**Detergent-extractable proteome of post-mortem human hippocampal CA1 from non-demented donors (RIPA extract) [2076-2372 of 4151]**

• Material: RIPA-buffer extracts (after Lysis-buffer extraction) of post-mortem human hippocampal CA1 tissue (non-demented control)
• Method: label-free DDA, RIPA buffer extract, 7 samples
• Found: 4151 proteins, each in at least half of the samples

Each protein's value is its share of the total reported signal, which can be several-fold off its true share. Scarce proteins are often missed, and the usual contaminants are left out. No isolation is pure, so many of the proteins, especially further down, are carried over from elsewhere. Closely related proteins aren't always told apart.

• NDUFA11 NADH dehydrogenase [ubiquinone] 1 alpha subcomplex subunit 11	22 ppm, usual location: mitochondrion
• NQO2 Ribosyldihydronicotinamide dehydrogenase [quinone]	22 ppm, usual location: cytoplasm
• ACAN Aggrecan core protein	22 ppm, usual location: secreted and extracellular space
• ARSA Arylsulfatase A	22 ppm, usual location: endoplasmic reticulum and lysosome
• NANS N-acetylneuraminate-9-phosphate synthase	22 ppm
• CPE Carboxypeptidase E	22 ppm, usual location: cytoplasmic vesicle and secretory vesicle
• RGR RPE-retinal G protein-coupled receptor	22 ppm, usual location: membrane
• FNTA Protein farnesyltransferase/geranylgeranyltransferase type-1 subunit alpha	22 ppm
• HYI Putative hydroxypyruvate isomerase	22 ppm
• IGLON5 IgLON family member 5	22 ppm, usual location: secreted
• PCDH7 Protocadherin-7	22 ppm, usual location: cell membrane
• NUP210 Nuclear pore membrane glycoprotein 210	22 ppm, usual location: nucleus and nuclear pore complex
• ERLEC1 Endoplasmic reticulum lectin 1	22 ppm, usual location: endoplasmic reticulum
• PPP6R2 Serine/threonine-protein phosphatase 6 regulatory subunit 2	22 ppm, usual location: cytoplasm
• FAS Tumor necrosis factor receptor superfamily member 6	22 ppm, usual location: cell membrane and membrane raft
• AUH Methylglutaconyl-CoA hydratase, mitochondrial	22 ppm, usual location: mitochondrion
• MTARC1 Mitochondrial amidoxime-reducing component 1	22 ppm, usual location: mitochondrion and membrane
• PDXP Chronophin	22 ppm, usual location: cytoplasm and cytosol
• AASS Alpha-aminoadipic semialdehyde synthase, mitochondrial	22 ppm, usual location: mitochondrion
• SLC9A1 Sodium/hydrogen exchanger 1	22 ppm, usual location: cell membrane and basolateral cell membrane
• GPD1L Glycerol-3-phosphate dehydrogenase 1-like protein	22 ppm, usual location: cytoplasm
• CSDE1 Cold shock domain-containing protein E1	22 ppm, usual location: cytoplasm and stress granule
• ANP32CP Putative uncharacterized protein ANP32CP	21 ppm, seen in 6 of 7
• ARRB1 Beta-arrestin-1	21 ppm, usual location: cytoplasm and nucleus
• ZFR Zinc finger RNA-binding protein	21 ppm, usual location: nucleus and cytoplasm
• CORO2B Coronin-2B	21 ppm, usual location: cytoplasm and cytoskeleton
• NGFR Tumor necrosis factor receptor superfamily member 16	21 ppm, usual location: cell membrane and cytoplasm
• BCHE Cholinesterase	21 ppm, usual location: secreted
• APBA1 Amyloid-beta A4 precursor protein-binding family A member 1	21 ppm, usual location: cytoplasm and perinuclear region
• MAP1LC3A Microtubule-associated protein 1 light chain 3 alpha	21 ppm, usual location: cytoplasmic vesicle and autophagosome membrane
• PEF1 Peflin	21 ppm, usual location: cytoplasm and endoplasmic reticulum
• RPN2 Dolichyl-diphosphooligosaccharide--protein glycosyltransferase subunit 2	21 ppm, usual location: endoplasmic reticulum
• ITIH1 Inter-alpha-trypsin inhibitor heavy chain H1	21 ppm, usual location: secreted
• MAN2C1 Alpha-mannosidase 2C1	21 ppm, usual location: cytoplasm
• XPNPEP1 Xaa-Pro aminopeptidase 1	21 ppm, usual location: cytoplasm and cytosol
• TMOD1 Tropomodulin-1	21 ppm, usual location: cytoplasm and cytoskeleton
• CRTAC1 Cartilage acidic protein 1	21 ppm, usual location: secreted and extracellular space
• FNBP1 Formin-binding protein 1	21 ppm, usual location: cytoplasm and cytoskeleton
• GATM Glycine amidinotransferase, mitochondrial	21 ppm, usual location: mitochondrion and cytoplasm
• EHD4 EH domain-containing protein 4	21 ppm, usual location: early endosome membrane and recycling endosome membrane
• STS Steryl-sulfatase	21 ppm, usual location: cytoplasmic vesicle and secretory vesicle
• IDS Iduronate 2-sulfatase	21 ppm, usual location: lysosome
• GFUS GDP-L-fucose synthase	21 ppm
• HADH Hydroxyacyl-coenzyme A dehydrogenase, mitochondrial	21 ppm, usual location: mitochondrion
• SLC39A12 Zinc transporter ZIP12	21 ppm, usual location: membrane
• SYAP1 Synapse-associated protein 1	21 ppm, usual location: cytoplasm and perinuclear region
• MYO6 Unconventional myosin-VI	21 ppm, usual location: Golgi and nucleus
• PIN4 Peptidyl-prolyl cis-trans isomerase NIMA-interacting 4	21 ppm, usual location: nucleus and nucleolus
• HINT3 Adenosine 5'-monophosphoramidase HINT3	21 ppm, usual location: cytoplasm and nucleus
• TIMM13 Mitochondrial import inner membrane translocase subunit Tim13	21 ppm, usual location: mitochondrion
• FDX2 Ferredoxin-2, mitochondrial	21 ppm, usual location: mitochondrion
• PTRHD1 Putative peptidyl-tRNA hydrolase PTRHD1	21 ppm
• HCN1 Potassium/sodium hyperpolarization-activated cyclic nucleotide-gated channel 1	21 ppm, usual location: cell membrane
• CLCC1 Chloride channel CLIC-like protein 1	21 ppm, usual location: endoplasmic reticulum
• RNASE1 Ribonuclease pancreatic	21 ppm, usual location: secreted
• PFKFB2 6-phosphofructo-2-kinase/fructose-2,6-bisphosphatase 2	21 ppm
• IRAG1 Inositol 1,4,5-triphosphate receptor associated 1	21 ppm, usual location: cytoplasm and perinuclear region
• IVD Isovaleryl-CoA dehydrogenase, mitochondrial	21 ppm, usual location: mitochondrion
• KIT Mast/stem cell growth factor receptor Kit	21 ppm, usual location: cell membrane and cytoplasm
• DKC1 H/ACA ribonucleoprotein complex subunit DKC1	21 ppm, usual location: nucleus and nucleolus
• RTCB RNA-splicing ligase RtcB homolog	21 ppm, usual location: nucleus and cytoplasm
• PPP1R11 E3 ubiquitin-protein ligase PPP1R11	21 ppm
• GJA8 Gap junction alpha-8 protein	21 ppm, usual location: cell membrane and cell junction
• EIF4A2 Eukaryotic initiation factor 4A-II	21 ppm
• PALLD Palladin	21 ppm, usual location: cytoplasm and cytoskeleton
• PRPS1 Ribose-phosphate pyrophosphokinase 1	20 ppm
• PLXNA1 Plexin-A1	20 ppm, usual location: cell membrane
• COL18A1 Collagen alpha-1(XVIII) chain	20 ppm, usual location: secreted and extracellular space
• RAB1B Ras-related protein Rab-1B	20 ppm, usual location: cytoplasm and membrane
• NASP Nuclear autoantigenic sperm protein	20 ppm, usual location: cytoplasm and nucleus
• ACOT13 Acyl-coenzyme A thioesterase 13	20 ppm, usual location: cytoplasm and cytosol
• HEBP2 Heme-binding protein 2	20 ppm, usual location: cytoplasm and mitochondrion
• NCKAP1 Nck-associated protein 1	20 ppm, usual location: cell membrane and cell projection
• AHSG Alpha-2-HS-glycoprotein	20 ppm, usual location: secreted
• RAB18 Ras-related protein Rab-18	20 ppm, usual location: endoplasmic reticulum and Golgi
• AMBP Protein AMBP	20 ppm, usual location: secreted and endoplasmic reticulum
• ASPA Aspartoacylase	20 ppm, usual location: cytoplasm and nucleus
• NDRG3 Protein NDRG3	20 ppm
• ACBD5 Acyl-CoA-binding domain-containing protein 5	20 ppm, usual location: peroxisome
• PFN2 Profilin-2	20 ppm, usual location: cytoplasm and cytoskeleton
• SIPA1L1 Signal-induced proliferation-associated 1-like protein 1	20 ppm, usual location: cytoplasm and cytoskeleton
• XPO7 Exportin-7	20 ppm, usual location: cytoplasm and nucleus
• DPP7 Dipeptidyl peptidase 2	20 ppm, usual location: lysosome and cytoplasmic vesicle
• PCBD1 Pterin-4-alpha-carbinolamine dehydratase	20 ppm, usual location: cytoplasm and nucleus
• FAM234B Protein FAM234B	20 ppm, usual location: membrane and Golgi
• ALG2 Alpha-1,3/1,6-mannosyltransferase ALG2	20 ppm, usual location: endoplasmic reticulum
• ARL8B ADP-ribosylation factor-like protein 8B	20 ppm, usual location: late endosome membrane and lysosome
• ANP32E Acidic leucine-rich nuclear phosphoprotein 32 family member E	20 ppm, usual location: cytoplasm and nucleus
• ZNF207 BUB3-interacting and GLEBS motif-containing protein ZNF207	20 ppm, usual location: nucleus and chromosome
• PLD3 5'-3' exonuclease PLD3	20 ppm, usual location: endoplasmic reticulum and lysosome
• COQ9 Ubiquinone biosynthesis protein COQ9, mitochondrial	20 ppm, usual location: mitochondrion
• FYCO1 FYVE and coiled-coil domain-containing protein 1	20 ppm, usual location: cytoplasmic vesicle and autophagosome
• PUDP Pseudouridine-5'-phosphatase	20 ppm
• WDR45B WD repeat domain phosphoinositide-interacting protein 3	20 ppm, usual location: preautophagosomal structure and lysosome
• PCP4L1 Purkinje cell protein 4-like protein 1	20 ppm
• LCTL Lactase-like protein	20 ppm, usual location: endoplasmic reticulum
• RTCA RNA 3'-terminal phosphate cyclase	20 ppm, usual location: nucleus and nucleoplasm
• OTUD6B Deubiquitinase OTUD6B	20 ppm
• PDE6B Rod cGMP-specific 3',5'-cyclic phosphodiesterase subunit beta	20 ppm, usual location: membrane and cell projection
• EHD3 EH domain-containing protein 3	20 ppm, usual location: recycling endosome membrane and cell membrane
• CBL E3 ubiquitin-protein ligase CBL	20 ppm, usual location: cytoplasm and cell membrane
• GNGT1 Guanine nucleotide-binding protein G(T) subunit gamma-T1	20 ppm, usual location: cell membrane
• LAMTOR1 Ragulator complex protein LAMTOR1	20 ppm, usual location: lysosome and late endosome membrane
• PYURF Protein preY, mitochondrial	20 ppm, usual location: mitochondrion
• GMFG Glia maturation factor gamma	20 ppm
• RPS15A Small ribosomal subunit protein uS8	20 ppm, usual location: cytoplasm and nucleus
• RBP4 Retinol-binding protein 4	20 ppm, usual location: secreted
• TMEM35A Novel acetylcholine receptor chaperone	20 ppm, usual location: peroxisome and cytoplasmic vesicle
• ERC1 ELKS/Rab6-interacting/CAST family member 1	20 ppm, usual location: cytoplasm and cytoskeleton
• BDH1 D-beta-hydroxybutyrate dehydrogenase, mitochondrial	20 ppm, usual location: mitochondrion
• RPL23 Large ribosomal subunit protein uL14	20 ppm, usual location: cytoplasm
• MVD Diphosphomevalonate decarboxylase	20 ppm, usual location: cytoplasm
• NAP1L1 Nucleosome assembly protein 1-like 1	19 ppm, usual location: nucleus and melanosome
• PSMC1 26S proteasome regulatory subunit 4	19 ppm, usual location: cytoplasm and nucleus
• ENPP2 Autotaxin	19 ppm, usual location: secreted
• HSPA12A Heat shock 70 kDa protein 12A	19 ppm, usual location: cytoplasm and nucleus
• KHDRBS3 KH domain-containing, RNA-binding, signal transduction-associated protein 3	19 ppm, usual location: nucleus
• CHP1 Calcineurin B homologous protein 1	19 ppm, usual location: nucleus and cytoplasm
• LYZ Lysozyme C	19 ppm, seen in 6 of 7, usual location: secreted
• PLXNB2 Plexin-B2	19 ppm, usual location: cell membrane
• TOR1AIP2 Torsin-1A-interacting protein 2	19 ppm, usual location: endoplasmic reticulum and nucleus
• ATRN Attractin	19 ppm, usual location: cell membrane and secreted
• ARK2N Protein ARK2N	19 ppm, usual location: nucleus
• CDIPT CDP-diacylglycerol--inositol 3-phosphatidyltransferase	19 ppm, usual location: endoplasmic reticulum and cell membrane
• MAP9 Microtubule-associated protein 9	19 ppm, seen in 4 of 7, usual location: cytoplasm and cytoskeleton
• CPT2 Carnitine O-palmitoyltransferase 2, mitochondrial	19 ppm, usual location: mitochondrion
• APOC2 Apolipoprotein C-II	19 ppm, usual location: secreted
• PLP2 Proteolipid protein 2	19 ppm, usual location: membrane
• MACROH2A2 Core histone macro-H2A.2	19 ppm, seen in 6 of 7, usual location: nucleus and chromosome
• CHI3L1 Chitinase-3-like protein 1	19 ppm, usual location: secreted and extracellular space
• TOR1AIP1 Torsin-1A-interacting protein 1	19 ppm, usual location: nucleus
• DRAP1 Dr1-associated corepressor	19 ppm, usual location: nucleus
• IAH1 Isoamyl acetate-hydrolyzing esterase 1 homolog	19 ppm
• SPP2 Secreted phosphoprotein 24	19 ppm, usual location: secreted
• SNRPB Small nuclear ribonucleoprotein-associated proteins B and B'	19 ppm, usual location: cytoplasm and cytosol
• LSM2 U6 snRNA-associated Sm-like protein LSm2	19 ppm, usual location: nucleus
• STX6 Syntaxin-6	19 ppm, usual location: Golgi and recycling endosome membrane
• HLA-A HLA class I histocompatibility antigen, A alpha chain	19 ppm, usual location: cell membrane and endoplasmic reticulum
• NUDT3 Diphosphoinositol polyphosphate phosphohydrolase 1	19 ppm, usual location: cytoplasm and nucleus
• HNRNPH3 Heterogeneous nuclear ribonucleoprotein H3	19 ppm, usual location: nucleus
• PLSCR3 Phospholipid scramblase 3	19 ppm, usual location: mitochondrion and nucleus
• GLB1 Beta-galactosidase	19 ppm, usual location: lysosome and cytoplasm
• CTH Cystathionine gamma-lyase	19 ppm, usual location: cytoplasm
• SNRPD1 Small nuclear ribonucleoprotein Sm D1	19 ppm, usual location: cytoplasm and cytosol
• ACP2 Lysosomal acid phosphatase	19 ppm, usual location: lysosome
• ADCYAP1R1 Pituitary adenylate cyclase-activating polypeptide type I receptor	19 ppm, usual location: cell membrane
• HYPK Huntingtin-interacting protein K	19 ppm, usual location: nucleus and cytoplasm
• UFL1 E3 UFM1-protein ligase 1	19 ppm, usual location: endoplasmic reticulum and cytoplasm
• SLTM SAFB-like transcription modulator	19 ppm, usual location: nucleus
• TMOD3 Tropomodulin-3	19 ppm, usual location: cytoplasm and cytoskeleton
• STT3B Dolichyl-diphosphooligosaccharide--protein glycosyltransferase subunit STT3B	19 ppm, usual location: endoplasmic reticulum
• C5 Complement C5	19 ppm, usual location: secreted and target cell membrane
• ADAM22 Disintegrin and metalloproteinase domain-containing protein 22	19 ppm, usual location: cell membrane and cell projection
• TNIK TRAF2 and NCK-interacting protein kinase	19 ppm, usual location: nucleus and cytoplasm
• TMX3 Protein disulfide-isomerase TMX3	18 ppm, usual location: endoplasmic reticulum
• CDO1 Cysteine dioxygenase type 1	18 ppm
• CRYZL1 Quinone oxidoreductase-like protein 1	18 ppm, usual location: early endosome
• EIPR1 EARP and GARP complex-interacting protein 1	18 ppm, usual location: Golgi
• TIMM44 Mitochondrial import inner membrane translocase subunit TIM44	18 ppm, usual location: mitochondrion
• ARVCF Splicing regulator ARVCF	18 ppm, usual location: cell junction and adherens junction
• VTI1A Vesicle transport through interaction with t-SNAREs homolog 1A	18 ppm, usual location: cytoplasmic vesicle and Golgi
• RPL28 Large ribosomal subunit protein eL28	18 ppm, usual location: cytoplasm
• SETD7 Histone-lysine N-methyltransferase SETD7	18 ppm, usual location: nucleus and chromosome
• PSMC3 26S proteasome regulatory subunit 6A	18 ppm, usual location: cytoplasm and nucleus
• CC2D1A Coiled-coil and C2 domain-containing protein 1A	18 ppm, usual location: cytoplasm and nucleus
• PAG1 Phosphoprotein associated with glycosphingolipid-enriched microdomains 1	18 ppm, usual location: cell membrane
• CYB5R1 NADH-cytochrome b5 reductase 1	18 ppm, usual location: membrane
• SAFB Scaffold attachment factor B1	18 ppm, usual location: nucleus
• TARS1 Threonine--tRNA ligase 1, cytoplasmic	18 ppm, usual location: cytoplasm
• SNAPIN SNARE-associated protein Snapin	18 ppm, usual location: membrane and cytoplasm
• SRGAP3 SLIT-ROBO Rho GTPase-activating protein 3	18 ppm
• DYNLT3 Dynein light chain Tctex-type 3	18 ppm, usual location: nucleus and cytoplasm
• SLC25A31 ADP/ATP translocase 4	18 ppm, usual location: mitochondrion and membrane
• SYNRG Synergin gamma	18 ppm, usual location: cytoplasm and Golgi
• SPART Spartin	18 ppm, usual location: cytoplasm and midbody
• TSTD1 Thiosulfate:glutathione sulfurtransferase	18 ppm, usual location: cytoplasm and perinuclear region
• GAD2 Glutamate decarboxylase 2	18 ppm, usual location: cytoplasm and cytosol
• PBDC1 Protein PBDC1	18 ppm, seen in 6 of 7
• ELMOD2 ELMO domain-containing protein 2	18 ppm
• SFN 14-3-3 protein sigma	18 ppm, usual location: cytoplasm and nucleus
• CAMSAP3 Calmodulin-regulated spectrin-associated protein 3	18 ppm, usual location: cytoplasm and cytoskeleton
• TXNDC17 Thioredoxin domain-containing protein 17	18 ppm, usual location: cytoplasm
• NPTX2 Neuronal pentraxin-2	18 ppm, usual location: secreted
• SRSF9 Serine/arginine-rich splicing factor 9	18 ppm, usual location: nucleus
• TAF15 TATA-binding protein-associated factor 2N	18 ppm, usual location: nucleus and cytoplasm
• EMC2 ER membrane protein complex subunit 2	18 ppm, usual location: endoplasmic reticulum
• PLXDC2 Plexin domain-containing protein 2	18 ppm, usual location: membrane
• ATL1 Atlastin-1	18 ppm, usual location: endoplasmic reticulum and Golgi
• CD109 CD109 antigen	18 ppm, usual location: cell membrane
• GPNMB Transmembrane glycoprotein NMB	18 ppm, usual location: cell membrane and melanosome membrane
• VPS26A Vacuolar protein sorting-associated protein 26A	18 ppm, usual location: cytoplasm and endosome membrane
• FSCN2 Fascin-2	18 ppm, usual location: cytoplasm and cytoskeleton
• BPNT1 3'(2'),5'-bisphosphate nucleotidase 1	18 ppm
• DNAJA1 DnaJ homolog subfamily A member 1	17 ppm, usual location: membrane and cytoplasm
• AKR1C2 Aldo-keto reductase family 1 member C2	17 ppm, usual location: cytoplasm and cytosol
• DDX19B ATP-dependent RNA helicase DDX19B	17 ppm, usual location: cytoplasm and nucleus
• OCIAD2 OCIA domain-containing protein 2	17 ppm, usual location: endosome and mitochondrion
• COL1A1 Collagen alpha-1(I) chain	17 ppm, usual location: secreted and extracellular space
• PDYN Proenkephalin-B	17 ppm, usual location: secreted
• STRN Striatin	17 ppm, usual location: cytoplasm and membrane
• EIF3H Eukaryotic translation initiation factor 3 subunit H	17 ppm, usual location: cytoplasm
• SEPTIN10 Septin-10	17 ppm, usual location: cytoplasm and cytoskeleton
• REEP6 Receptor expression-enhancing protein 6	17 ppm, usual location: endoplasmic reticulum and cytoplasmic vesicle
• PPM1B Protein phosphatase 1B	17 ppm, usual location: cytoplasm and cytosol
• EIF3I Eukaryotic translation initiation factor 3 subunit I	17 ppm, usual location: cytoplasm
• MAVS Mitochondrial antiviral-signaling protein	17 ppm, usual location: mitochondrion and peroxisome
• REXO2 Oligoribonuclease, mitochondrial	17 ppm, usual location: mitochondrion and cytoplasm
• ARSB Arylsulfatase B	17 ppm, usual location: lysosome and cell surface
• RAB5C Ras-related protein Rab-5C	17 ppm, usual location: cell membrane and early endosome membrane
• TMCC2 Transmembrane and coiled-coil domains protein 2	17 ppm, usual location: endoplasmic reticulum
• MRPL15 Large ribosomal subunit protein uL15m	17 ppm, usual location: mitochondrion
• MT1G Metallothionein-1G	17 ppm
• CHCHD2 Coiled-coil-helix-coiled-coil-helix domain-containing protein 2	17 ppm, usual location: nucleus and mitochondrion
• DCTPP1 dCTP pyrophosphatase 1	17 ppm, usual location: mitochondrion and nucleus
• ABCB1 ATP-dependent translocase ABCB1	17 ppm, seen in 6 of 7, usual location: cell membrane and apical cell membrane
• CCDC12 Coiled-coil domain-containing protein 12	17 ppm
• IGFBP5 Insulin-like growth factor-binding protein 5	17 ppm, usual location: secreted and cytoplasm
• GPRIN3 G protein-regulated inducer of neurite outgrowth 3	17 ppm
• LAMP5 Lysosome-associated membrane glycoprotein 5	17 ppm, usual location: cell membrane and cytoplasmic vesicle
• MOCS2 Molybdopterin synthase catalytic subunit	17 ppm, usual location: cytoplasm and cytosol
• PLD5 Inactive phospholipase D5	17 ppm, usual location: membrane
• SYT7 Synaptotagmin-7	17 ppm, seen in 6 of 7, usual location: cell membrane and presynaptic cell membrane
• NUDCD3 NudC domain-containing protein 3	17 ppm
• TSC22D2 TSC22 domain family protein 2	17 ppm
• RUVBL1 RuvB-like 1	17 ppm, usual location: nucleus and nucleoplasm
• MRPL47 Large ribosomal subunit protein uL29m	17 ppm, seen in 6 of 7, usual location: mitochondrion
• ACAA1 3-ketoacyl-CoA thiolase, peroxisomal	17 ppm, usual location: peroxisome
• ATCAY Caytaxin	17 ppm, usual location: cell projection and axon
• LGSN Lengsin	17 ppm
• CHMP1B Charged multivesicular body protein 1b	17 ppm, usual location: cytoplasm and cytosol
• CACYBP Calcyclin-binding protein	17 ppm, usual location: nucleus and cytoplasm
• CPD Carboxypeptidase D	17 ppm, usual location: cell membrane
• DCTN6 Dynactin subunit 6	17 ppm, usual location: cytoplasm and cytoskeleton
• CPB2 Carboxypeptidase B2	17 ppm, usual location: secreted
• SCFD1 Sec1 family domain-containing protein 1	17 ppm, usual location: cytoplasm and endoplasmic reticulum
• ISOC1 Isochorismatase domain-containing protein 1	17 ppm
• CCNY Cyclin-Y	17 ppm, usual location: cell membrane and nucleus
• MMAB Corrinoid adenosyltransferase MMAB	17 ppm, usual location: mitochondrion
• ZSCAN18 Zinc finger and SCAN domain-containing protein 18	16 ppm, usual location: nucleus
• POLR2B DNA-directed RNA polymerase II subunit RPB2	16 ppm, usual location: nucleus
• MSRB2 Methionine-R-sulfoxide reductase B2, mitochondrial	16 ppm, usual location: mitochondrion
• ACSL4 Long-chain-fatty-acid--CoA ligase 4	16 ppm, usual location: mitochondrion and peroxisome
• EIF2B1 Translation initiation factor eIF2B subunit alpha	16 ppm, seen in 6 of 7, usual location: cytoplasm and cytosol
• AKAP1 A-kinase anchor protein 1, mitochondrial	16 ppm, usual location: mitochondrion
• AAMP Angio-associated migratory cell protein	16 ppm, usual location: cell membrane and cytoplasm
• ITFG1 T-cell immunomodulatory protein	16 ppm, usual location: secreted and membrane
• NPC1 NPC intracellular cholesterol transporter 1	16 ppm, usual location: late endosome membrane and lysosome
• LRRFIP1 Leucine-rich repeat flightless-interacting protein 1	16 ppm, usual location: nucleus and cytoplasm
• NARS2 Asparaginyl-tRNA synthetase	16 ppm, usual location: mitochondrion
• ATP6V1G1 V-type proton ATPase subunit G 1	16 ppm, usual location: apical cell membrane
• GOLM1 Golgi membrane protein 1	16 ppm, usual location: Golgi
• SLC6A17 Sodium-dependent neutral amino acid transporter SLC6A17	16 ppm, usual location: cytoplasmic vesicle and secretory vesicle
• VPS29 Vacuolar protein sorting-associated protein 29	16 ppm, usual location: cytoplasm and membrane
• BNIP3L BCL2/adenovirus E1B 19 kDa protein-interacting protein 3-like	16 ppm, usual location: nucleus and endoplasmic reticulum
• CPSF7 Cleavage and polyadenylation specificity factor subunit 7	16 ppm, usual location: nucleus and cytoplasm
• RPS10 Small ribosomal subunit protein eS10	16 ppm, usual location: cytoplasm and nucleus
• H2AC20 Histone H2A type 2-C	16 ppm, usual location: nucleus and chromosome
• PCYT1B Choline-phosphate cytidylyltransferase B	16 ppm, usual location: cytoplasm and endoplasmic reticulum
• MPC2 Mitochondrial pyruvate carrier 2	16 ppm, usual location: mitochondrion
• RAP2B Ras-related protein Rap-2b	16 ppm, usual location: recycling endosome membrane
• SLC7A5 Large neutral amino acids transporter small subunit 1	16 ppm, seen in 6 of 7, usual location: apical cell membrane and cell membrane
• GSTM1 Glutathione S-transferase Mu 1	16 ppm, usual location: cytoplasm
• AKR1C3 Aldo-keto reductase family 1 member C3	16 ppm, usual location: cytoplasm
• DBT Lipoamide acyltransferase component of branched-chain alpha-keto acid dehydrogenase complex, mitochondrial	16 ppm, usual location: mitochondrion
• RPL30 Large ribosomal subunit protein eL30	16 ppm, usual location: cytoplasm
• AK4 Adenylate kinase 4, mitochondrial	16 ppm, usual location: mitochondrion
• DDRGK1 DDRGK domain-containing protein 1	16 ppm, usual location: endoplasmic reticulum
• CLEC3B Tetranectin	16 ppm, usual location: secreted
• AGAP2 Arf-GAP with GTPase, ANK repeat and PH domain-containing protein 2	16 ppm, usual location: cytoplasm and nucleus
• STUB1 E3 ubiquitin-protein ligase CHIP	16 ppm, usual location: cytoplasm and nucleus
• PABPC4 Polyadenylate-binding protein 4	16 ppm, usual location: cytoplasm
• PCYOX1L Prenylcysteine oxidase 1-like	16 ppm, usual location: secreted
• FGG Fibrinogen gamma chain	16 ppm, usual location: secreted
• COPB2 Coatomer subunit beta'	16 ppm, usual location: cytoplasm and cytosol
• STXBP5 Syntaxin-binding protein 5	16 ppm, usual location: cytoplasm and cell membrane
• EIF2S1 Eukaryotic translation initiation factor 2 subunit 1	16 ppm, usual location: cytoplasm and stress granule
• ZC3H4 Zinc finger CCCH domain-containing protein 4	16 ppm, seen in 6 of 7, usual location: chromosome
• SLC27A6 Long-chain fatty acid transport protein 6	16 ppm, usual location: cell membrane and sarcolemma
• ITGA3 Integrin alpha-3	16 ppm, usual location: cell membrane and cell projection
• GGT1 Glutathione hydrolase 1 proenzyme	16 ppm, usual location: cell membrane
• SOD3 Extracellular superoxide dismutase [Cu-Zn]	16 ppm, usual location: secreted and extracellular space
• LEMD2 LEM domain-containing protein 2	16 ppm, usual location: nucleus and cytoplasm
• PHYKPL 5-phosphohydroxy-L-lysine phospho-lyase	16 ppm, seen in 6 of 7, usual location: mitochondrion
• GPC1 Glypican-1	16 ppm, usual location: cell membrane and endosome
• THEM6 Protein THEM6	16 ppm, usual location: secreted
• RPL21 Large ribosomal subunit protein eL21	16 ppm, usual location: cytoplasm and cytosol
• PDE1A Dual specificity calcium/calmodulin-dependent 3',5'-cyclic nucleotide phosphodiesterase 1A	16 ppm
• GPT Alanine aminotransferase 1	16 ppm, usual location: cytoplasm
• DHRS1 Dehydrogenase/reductase SDR family member 1	16 ppm, usual location: endoplasmic reticulum
• NHSL2 NHS-like protein 2	16 ppm
• NACAD NAC-alpha domain-containing protein 1	16 ppm, usual location: cytoplasm and nucleus
• AAMDC Mth938 domain-containing protein	16 ppm, usual location: cytoplasm
• NDP Norrin	16 ppm, usual location: secreted
• SERF2 Small EDRK-rich factor 2	16 ppm
• PON2 Serum paraoxonase/arylesterase 2	16 ppm, usual location: membrane
• CBX3 Chromobox protein homolog 3	16 ppm, usual location: nucleus
• BAD Bcl2-associated agonist of cell death	16 ppm, usual location: mitochondrion and cytoplasm